Title: Mus musculus Vimentin-type intermediate filament-associated coiled-coil protein (Vmac)

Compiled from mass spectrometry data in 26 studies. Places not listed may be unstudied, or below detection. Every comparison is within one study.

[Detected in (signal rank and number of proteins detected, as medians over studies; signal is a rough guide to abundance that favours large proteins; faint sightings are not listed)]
- intestinal crypts [rank 1400 of 4100 (1 study)]
- pancreatic islets [rank 1900 of 5900 (3 studies, 1200 to 3200)]
- pancreatic beta cells [rank 1300 of 2700 (2 studies, 280 to 2400)]
- sublingual gland [rank 1800 of 3900 (1 study)]
- submandibular gland [rank 2300 of 3900 (1 study)]
- glomerulus [rank 3400 of 7400 (2 studies, 2100 to 4800)]
- Paneth cells (Mus musculus with Salmonella enterica) [rank 2700 of 4600 (1 study)]
- Paneth cells [rank 2900 of 4600 (1 study)]
- large intestine [rank 3700 of 7300 (1 study)]
- astrocytes [rank 3300 of 5500 (1 study)]
- MIN6 cells [rank 4400 of 8300 (1 study)]
- lung [rank 4200 of 7700 (2 studies, 2100 to 6400)]
- colon [rank 4200 of 7400 (2 studies, 1900 to 6500)]
- pancreas [rank 4200 of 7400 (2 studies, 3300 to 5200)]
- kidney glomerulus [rank 4600 of 8800 (1 study)]
- retina [rank 3900 of 5800 (1 study)]
- kidney [rank 4200 of 6300 (2 studies, 3900 to 4500)]
- stomach [rank 4600 of 7100 (1 study)]
- ovary [rank 5300 of 7900 (1 study)]
- glomeruli [rank 6300 of 9700 (1 study)]

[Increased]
- 32 °C vs 37 °C, both in 350 mOsm/l medium, in quiescent primary lung fibroblasts from mice, grown to confluence in culture: 2.1-fold (n=2)
- IgE and IL-4 vs untreated, in cultured primary mouse mast cells: 1.7-fold (n=4)

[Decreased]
- beta-cell Vps41 knockout vs floxed control, in pancreatic islets of female mice: 2.1-fold (n=3)
- 24 h 2D culture of primary hepatocytes vs whole liver, in primary hepatocytes isolated from liver of adult male C57BL/6NTac mice and 2D-cultured vs liver of adult male C57BL/6NTac mice: quantified only in Liver (n=8)